## DNA-directed RNA polymerase III subunit RPC6 (Polr3F), Drosophila melanogaster [Q9VD25]

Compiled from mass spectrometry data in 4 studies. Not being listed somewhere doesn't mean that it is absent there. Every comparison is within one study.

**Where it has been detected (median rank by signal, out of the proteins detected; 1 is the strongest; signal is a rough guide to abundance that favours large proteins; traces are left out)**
• S2R+ cells — rank 2900 of 4200 (1 study)
• prepupa — rank 4500 of 6900 (1 study)

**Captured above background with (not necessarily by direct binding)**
• DNA pull-downs of in vitro assembled chromatin from Drosophila melanogaster embryo extract incubated with adult head nuclear extract; meta-loop anchor L24_A28 DNA vs control DNA pull-down: 2.8× (n=3)
• nucleic acid affinity pull-downs from lysates of whole Drosophila melanogaster flies; double-stranded ISD vs single-stranded ISD DNA: quantified only in dsISD DNA (n=3)